Egg lipids of honey bee (Apis mellifera) queens from one British Columbia apiary, mid-June versus mid-May

The same British Columbia beekeeper's colonies were sampled twice, in mid-May and a month later in mid-June, collecting recently laid eggs from the queens. Ten eggs were pooled per sample and their lipids analysed by reversed-phase LC-MS in positive mode. Over this period colony forage shifts with the flowering season, changing the pollen-derived nutrition that reaches the queen.

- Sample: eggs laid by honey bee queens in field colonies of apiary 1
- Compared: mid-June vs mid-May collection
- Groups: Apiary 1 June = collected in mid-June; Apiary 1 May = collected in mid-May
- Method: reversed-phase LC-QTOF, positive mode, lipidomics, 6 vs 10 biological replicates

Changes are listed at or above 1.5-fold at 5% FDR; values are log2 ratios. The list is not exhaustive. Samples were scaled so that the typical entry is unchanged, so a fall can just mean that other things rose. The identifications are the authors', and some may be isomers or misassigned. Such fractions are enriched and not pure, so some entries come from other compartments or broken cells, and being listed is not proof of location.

Of 56 compounds compared, 8 were higher and none lower in “Apiary 1 June” than in “Apiary 1 May”.

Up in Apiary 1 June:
compound	log2 fold change	replicates agreeing
Behenic acid	+2.0	6/6
Arachidic acid	+1.5	6/6
FA 16:1	+1.2	6/6
Ethyl palmitate	+1.1	6/6
MG P-18:0	+0.9	6/6
FA 19:1	+0.9	6/6
Hydroxypristanic acid	+0.8	6/6
FA 15:1	+0.7	6/6

Most of the increases are free fatty acids or their simple esters, led by the long saturated fatty acids behenic (22:0) and arachidic (20:0) acid, together with ethyl palmitate, a component of honey bee brood pheromone. This is a field comparison, so differences in forage, weather and colony development between the two dates cannot be separated.